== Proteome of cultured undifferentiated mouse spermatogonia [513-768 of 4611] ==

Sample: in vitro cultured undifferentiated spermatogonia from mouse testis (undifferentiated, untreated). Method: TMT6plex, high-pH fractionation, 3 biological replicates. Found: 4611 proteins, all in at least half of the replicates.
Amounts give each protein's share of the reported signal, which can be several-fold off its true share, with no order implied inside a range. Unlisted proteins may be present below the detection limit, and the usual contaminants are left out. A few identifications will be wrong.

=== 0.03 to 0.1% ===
gene name	accession	protein name
Acadm	P45952	Medium-chain specific acyl-CoA dehydrogenase, mitochondrial
Acadvl	P50544	Very long-chain specific acyl-CoA dehydrogenase, mitochondrial
Actl6a	Q9Z2N8	Actin-like protein 6A
Actn1	Q7TPR4	Alpha-actinin-1
Adsl	P54822	Adenylosuccinate lyase
Ahctf1	Q8CJF7	Protein ELYS
Aimp1	P31230	Aminoacyl tRNA synthase complex-interacting multifunctional protein 1
Akap8	Q9DBR0	A-kinase anchor protein 8
Alad	P10518	Delta-aminolevulinic acid dehydratase
Aldh18a1	Q9Z110	Delta-1-pyrroline-5-carboxylate synthase
Ap2a1	P17426	AP-2 complex subunit alpha-1
Ap2b1	Q9DBG3	AP-2 complex subunit beta
Arf1/Arf3/Arf2	P84078	ADP-ribosylation factor 1
Arhgdia	Q99PT1	Rho GDP-dissociation inhibitor 1
Arhgef2	Q60875	Rho guanine nucleotide exchange factor 2
Arid1a	A2BH40	AT-rich interactive domain-containing protein 1A
Asz1	Q8VD46	Ankyrin repeat, SAM and basic leucine zipper domain-containing protein 1
Atad3a	Q925I1	ATPase family AAA domain-containing protein 3A
Atp1a1	Q8VDN2	Sodium/potassium-transporting ATPase subunit alpha-1
Atp2a2	O55143	Sarcoplasmic/endoplasmic reticulum calcium ATPase 2
Atp5pb	Q9CQQ7	ATP synthase peripheral stalk subunit b, mitochondrial
Atp6v1b2	P62814	V-type proton ATPase subunit B, brain isoform
Bcas2	Q9D287	Pre-mRNA-splicing factor SPF27
Birc6	O88738	Dual E2 ubiquitin-conjugating enzyme/E3 ubiquitin-protein ligase BIRC6
Blmh	Q8R016	Bleomycin hydrolase
Bop1	P97452	Ribosome biogenesis protein BOP1
Btf3	Q64152	Transcription factor BTF3
Bub3	Q9WVA3	Mitotic checkpoint protein BUB3
Calu	O35887	Calumenin
Caprin1	Q60865	Caprin-1
Capzb	P47757	F-actin-capping protein subunit beta
Cbr1	P48758	Carbonyl reductase [NADPH] 1
Cbx5	Q61686	Chromobox protein homolog 5
Cep55	Q8BT07	Centrosomal protein of 55 kDa
Cirbp	P60824	Cold-inducible RNA-binding protein
Clta	O08585	Clathrin light chain A
Cmtr1	Q9DBC3	Cap-specific mRNA (nucleoside-2'-O-)-methyltransferase 1
Cnot3	Q8K0V4	CCR4-NOT transcription complex subunit 3
Copg1	Q9QZE5	Coatomer subunit gamma-1
Cox4i1	P19783	Cytochrome c oxidase subunit 4 isoform 1, mitochondrial
Cox6b1	P56391	Cytochrome c oxidase subunit 6B1
Cox6c	Q9CPQ1	Cytochrome c oxidase subunit 6C
Cpsf7	Q8BTV2	Cleavage and polyadenylation specificity factor subunit 7
Creld2	Q9CYA0	Protein disulfide isomerase Creld2
Csde1	Q91W50	Cold shock domain-containing protein E1
Ctsd	P18242	Cathepsin D
Cul3	Q9JLV5	Cullin-3
Cyp51a1	Q8K0C4	Lanosterol 14-alpha demethylase
Dcaf13	Q6PAC3	DDB1- and CUL4-associated factor 13
Ddost	O54734	Dolichyl-diphosphooligosaccharide--protein glycosyltransferase 48 kDa subunit
Ddx18	Q8K363	ATP-dependent RNA helicase DDX18
Ddx19a	Q61655	ATP-dependent RNA helicase DDX19A
Ddx42	Q810A7	ATP-dependent RNA helicase DDX42
Dlst	Q9D2G2	Dihydrolipoyllysine-residue succinyltransferase component of 2-oxoglutarate dehydrogenase complex, mitochondrial
Dnaja3	Q99M87	DnaJ homolog subfamily A member 3, mitochondrial
Dnajc13	G3X922	DnaJ heat shock protein family (Hsp40) member C13
Dnajc9	Q91WN1	DnaJ homolog subfamily C member 9
Dnm2	P39054	Dynamin-2
Dpp3	Q99KK7	Dipeptidyl peptidase 3
Dpysl2	O08553	Dihydropyrimidinase-related protein 2
Dstn	Q9R0P5	Destrin
Dut	Q9CQ43	Deoxyuridine 5'-triphosphate nucleotidohydrolase
Ecpas	Q6PDI5	Proteasome adapter and scaffold protein ECM29
Edf1	Q9JMG1	Endothelial differentiation-related factor 1
Ehd1	Q9WVK4	EH domain-containing protein 1
Eif2s3y	Q9Z0N2	Eukaryotic translation initiation factor 2 subunit 3, Y-linked
Eif3l	Q8QZY1	Eukaryotic translation initiation factor 3 subunit L
Eif4a3	Q91VC3	Eukaryotic initiation factor 4A-III
Eif5a	P63242	Eukaryotic translation initiation factor 5A-1
Eml4	Q3UMY5	Echinoderm microtubule-associated protein-like 4
Epb41l2	O70318	Band 4.1-like protein 2
Ercc6l	Q8BHK9	DNA excision repair protein ERCC-6-like
Esf1	Q3V1V3	ESF1 homolog
Fam136a	Q9CR98	Protein FAM136A
Fam98b	Q80VD1	Protein FAM98B
Farsa	Q8C0C7	Phenylalanine--tRNA ligase alpha subunit
Fdps	Q920E5	Farnesyl pyrophosphate synthase
Fkbp5	Q64378	Peptidyl-prolyl cis-trans isomerase FKBP5
Fkbp6	Q91XW8	Inactive peptidyl-prolyl cis-trans isomerase FKBP6
Frg1	P97376	Protein FRG1
Ftl1	P29391	Ferritin light chain 1
G3bp1	P97855	Ras GTPase-activating protein-binding protein 1
G3bp2	P97379	Ras GTPase-activating protein-binding protein 2
Gar1	Q9CY66	H/ACA ribonucleoprotein complex subunit 1
Gcat	O88986	2-amino-3-ketobutyrate coenzyme A ligase, mitochondrial
Gclc	P97494	Glutamate--cysteine ligase catalytic subunit
Glyr1	Q922P9	Cytokine-like nuclear factor N-PAC
Gm4779	A0A1B0GR91	Predicted gene 4779
Gnl3	Q8CI11	Guanine nucleotide-binding protein-like 3
Gstm5	P48774	Glutathione S-transferase Mu 5
Gstp1	P19157	Glutathione S-transferase P 1
H1-4	P43274	Histone H1.4
Hat1	Q8BY71	Histone acetyltransferase type B catalytic subunit
Heatr1	G3X9B1	HEAT repeat-containing protein 1
Hmgb3	O54879	High mobility group protein B3
Hmgn2	P09602	Non-histone chromosomal protein HMG-17
Hnrnpa0	Q9CX86	Heterogeneous nuclear ribonucleoprotein A0
Hnrnph2	P70333	Heterogeneous nuclear ribonucleoprotein H2
Hnrnpul2	Q00PI9	Heterogeneous nuclear ribonucleoprotein U-like protein 2
Hsd17b4	P51660	Peroxisomal multifunctional enzyme type 2
Hspa4l	P48722	Heat shock 70 kDa protein 4L
Ide	Q9JHR7	Insulin-degrading enzyme
Ik	Q9Z1M8	Protein Red
Ipo4	Q8VI75	Importin-4
Jpt2	Q6PGH2	Jupiter microtubule associated homolog 2
Kif2a	P28740	Kinesin-like protein KIF2A
Krr1	Q8BGA5	KRR1 small subunit processome component homolog
Ktn1	Q61595	Kinectin
Larp7	Q05CL8	La-related protein 7
Lbr	Q3U9G9	Delta(14)-sterol reductase LBR
Ldha	P06151	L-lactate dehydrogenase A chain
Lima1	Q9ERG0	LIM domain and actin-binding protein 1
Lin28a	Q8K3Y3	Protein lin-28 homolog A
Lmna	P48678	Prelamin-A/C
Lrrc40	Q9CRC8	Leucine-rich repeat-containing protein 40
Macroh2a2	Q8CCK0	Core histone macro-H2A.2
Map7d2	A2AG50	MAP7 domain-containing protein 2
Mcmbp	Q8R3C0	Mini-chromosome maintenance complex-binding protein
Mdh1	P14152	Malate dehydrogenase, cytoplasmic
Me2	Q99KE1	NAD-dependent malic enzyme, mitochondrial
Mki67	E9PVX6	Proliferation marker protein Ki-67
Mrto4	Q9D0I8	mRNA turnover protein 4 homolog
Naca	Q60817	Nascent polypeptide-associated complex subunit alpha
Nans	Q99J77	N-acetylneuraminate-9-phosphate synthase
Nap1l4	Q78ZA7	Nucleosome assembly protein 1-like 4
Nat10	Q8K224	RNA cytidine acetyltransferase
Ncapd2	Q8K2Z4	Condensin complex subunit 1
Ncbp1	Q3UYV9	Nuclear cap-binding protein subunit 1
Ndufv1	Q91YT0	NADH dehydrogenase [ubiquinone] flavoprotein 1, mitochondrial
Nfxl1	E9Q8I7	Nuclear transcription factor, X-box binding-like 1
Nlrp4c	Q3TKR3	NACHT, LRR and PYD domains-containing protein 4C
Nolc1	E9Q5C9	Nucleolar and coiled-body phosphoprotein 1
Nono	Q99K48	Non-POU domain-containing octamer-binding protein
Nop2	E9QN31	Nucleolar protein 1
Npepps	Q11011	Puromycin-sensitive aminopeptidase
Nploc4	P60670	Nuclear protein localization protein 4 homolog
Nsfl1c	Q9CZ44	NSFL1 cofactor p47
Nucb1	Q02819	Nucleobindin-1
Nufip2	Q5F2E7	FMR1-interacting protein NUFIP2
Nup107	Q8BH74	Nuclear pore complex protein Nup107
Nup155	Q99P88	Nuclear pore complex protein Nup155
Nup214	Q80U93	Nuclear pore complex protein Nup214
Ogt	Q8CGY8	UDP-N-acetylglucosamine--peptide N-acetylglucosaminyltransferase 110 kDa subunit
Pabpc4	Q91YZ8	Polyadenylate-binding protein
Paf1	Q8K2T8	RNA polymerase II-associated factor 1 homolog
Pc	Q05920	Pyruvate carboxylase, mitochondrial
Pdap1	Q3UHX2	28 kDa heat- and acid-stable phosphoprotein
Pdha1	P35486	Pyruvate dehydrogenase E1 component subunit alpha, somatic form, mitochondrial
Pes1	Q9EQ61	Pescadillo homolog
Pgk1	P09411	Phosphoglycerate kinase 1
Pgp	Q8CHP8	Glycerol-3-phosphate phosphatase
Piwil2	Q8CDG1	Piwi-like protein 2
Pls3	Q99K51	Plastin-3
Pnma6e	A0A140LIU8	PNMA family member 6E
Pnn	O35691	Pinin
Pop1	Q9D4G5	Processing of precursor 1, ribonuclease P/MRP family, (S. cerevisiae)
Ppif	Q99KR7	Peptidyl-prolyl cis-trans isomerase F, mitochondrial
Ppih	Q9D868	Peptidyl-prolyl cis-trans isomerase H
Ppp2r5d	Q91V89	Serine/threonine-protein phosphatase 2A 56 kDa regulatory subunit
Prdx2	Q61171	Peroxiredoxin-2
Prmt1	Q9JIF0	Protein arginine N-methyltransferase 1
Prpf31	Q8CCF0	U4/U6 small nuclear ribonucleoprotein Prp31
Prpf4	Q9DAW6	U4/U6 small nuclear ribonucleoprotein Prp4
Prps1	Q9D7G0	Ribose-phosphate pyrophosphokinase 1
Psat1	Q99K85	Phosphoserine aminotransferase
Psma5	Q9Z2U1	Proteasome subunit alpha type-5
Psmc5	P62196	26S proteasome regulatory subunit 8
Psmc6	P62334	26S proteasome regulatory subunit 10B
Psmd13	Q9WVJ2	26S proteasome non-ATPase regulatory subunit 13
Psmd14	O35593	26S proteasome non-ATPase regulatory subunit 14
Psmd5	Q8BJY1	26S proteasome non-ATPase regulatory subunit 5
Psme1	P97371	Proteasome activator complex subunit 1
Psme2	P97372	Proteasome activator complex subunit 2
Psme3	P61290	Proteasome activator complex subunit 3
Pspc1	Q8R326	Paraspeckle component 1
Pwwp3a	Q6DID5	PWWP domain-containing DNA repair factor 3A
Rab3gap2	A0A0A6YWM5	RAB3 GTPase activating protein subunit 2
Raly	Q64012	RNA-binding protein Raly
Rangap1	P46061	Ran GTPase-activating protein 1
Rbm25	B2RY56	RNA-binding protein 25
Rbm39	Q8VH51	RNA-binding protein 39
Rbm44	Q3V089	RNA-binding protein 44
Rbmxl1	Q91VM5	RNA binding motif protein, X-linked-like-1
Rbmyf9/Rbmy	Q60990	RNA-binding motif protein, Y chromosome, family 9
Rfc1	P35601	Replication factor C subunit 1
Rfc4	Q99J62	Replication factor C subunit 4
Rnf17	Q99MV7	RING finger protein 17
Rpl11	Q9CXW4	Large ribosomal subunit protein uL5
Rpl15	Q9CZM2	Large ribosomal subunit protein eL15
Rpl18	P35980	Large ribosomal subunit protein eL18
Rpl27	P61358	Large ribosomal subunit protein eL27
Rpl31	P62900	Large ribosomal subunit protein eL31
Rpl35	Q6ZWV7	Large ribosomal subunit protein uL29
Rpl35a	O55142	Large ribosomal subunit protein eL33
Rpl36	P47964	Large ribosomal subunit protein eL36
Rpl36a	P83882	Large ribosomal subunit protein eL42
Rpl37	Q9D823	Large ribosomal subunit protein eL37
Rplp2	P99027	Large ribosomal subunit protein P2
Rps23	P62267	Small ribosomal subunit protein uS12
Rps25	P62852	Small ribosomal subunit protein eS25
Rpsa	P14206	Small ribosomal subunit protein uS2
Rrp12	Q6P5B0	RRP12-like protein
Rrp9	Q91WM3	U3 small nucleolar RNA-interacting protein 2
Rrs1	Q9CYH6	Ribosome biogenesis regulatory protein homolog
Rsl1d1	Q8BVY0	Ribosomal L1 domain-containing protein 1
Sars1	P26638	Serine--tRNA ligase, cytoplasmic
Scp2	P32020	Sterol carrier protein 2
Sdad1	Q80UZ2	Protein SDA1 homolog
Senp3	Q9EP97	Sentrin-specific protease 3
Serpinh1	P19324	Serpin H1
Setd1a	E9PYH6	Histone-lysine N-methyltransferase SETD1A
Sf3a3	Q9D554	Splicing factor 3A subunit 3
Sh3glb2	Q8R3V5	Endophilin-B2
Shmt1	P50431	Serine hydroxymethyltransferase, cytosolic
Slc25a4	P48962	ADP/ATP translocase 1
Slc25a5	P51881	ADP/ATP translocase 2
Smarcc1	P97496	SWI/SNF complex subunit SMARCC1
Snrpa	Q62189	U1 small nuclear ribonucleoprotein A
Snrpa1	P57784	U2 small nuclear ribonucleoprotein A'
Snrpb/Snrpn	P27048	Small nuclear ribonucleoprotein-associated protein B
Snw1	Q9CSN1	SNW domain-containing protein 1
Srpra	Q9DBG7	Signal recognition particle receptor subunit alpha
Srsf3	P84104	Serine/arginine-rich splicing factor 3
Sub1	P11031	Activated RNA polymerase II transcriptional coactivator p15
Suclg2	Q9Z2I8	Succinate--CoA ligase [GDP-forming] subunit beta, mitochondrial
Supt6h	Q62383	Transcription elongation factor SPT6
Tars1	Q9D0R2	Threonine--tRNA ligase 1, cytoplasmic
Tnpo1	Q8BFY9	Transportin-1
Tpi1	P17751	Triosephosphate isomerase
Tpx2	A2APB8	Targeting protein for Xklp2
Tsn	Q62348	Translin
Twf1	Q91YR1	Twinfilin-1
Txn	P10639	Thioredoxin
Txnrd1	Q9JMH6	Thioredoxin reductase 1, cytoplasmic
U2surp	Q6NV83	U2 snRNP-associated SURP motif-containing protein
Ubr4	A2AN08	E3 ubiquitin-protein ligase UBR4
Ubr5	A0A2I3BQS6	E3 ubiquitin-protein ligase UBR5
Ubtf	P25976	Nucleolar transcription factor 1
Ufd1	P70362	Ubiquitin recognition factor in ER-associated degradation protein 1
Ugp2	Q91ZJ5	UTP--glucose-1-phosphate uridylyltransferase
Umps	P13439	Uridine 5'-monophosphate synthase
Uqcrb	Q9D855	Cytochrome b-c1 complex subunit 7
Uqcrc1	Q9CZ13	Cytochrome b-c1 complex subunit 1, mitochondrial
Usp39	Q3TIX9	Ubiquitin carboxyl-terminal hydrolase 39
Usp9x	P70398	Ubiquitin carboxyl-terminal hydrolase 9X
Vat1	Q62465	Synaptic vesicle membrane protein VAT-1 homolog
Vdac1	Q60932	Non-selective voltage-gated ion channel VDAC1
Vdac2	Q60930	Non-selective voltage-gated ion channel VDAC2
Vps13c	Q8BX70	Intermembrane lipid transfer protein VPS13C
Wbp11	Q923D5	WW domain-binding protein 11
Wdr3	Q8BHB4	WD repeat-containing protein 3
Wdr43	Q6ZQL4	WD repeat-containing protein 43
Xrcc5	P27641	X-ray repair cross-complementing protein 5
Xrcc6	P23475	X-ray repair cross-complementing protein 6
Ywhab	Q9CQV8	14-3-3 protein beta/alpha
Ywhaq	P68254	14-3-3 protein theta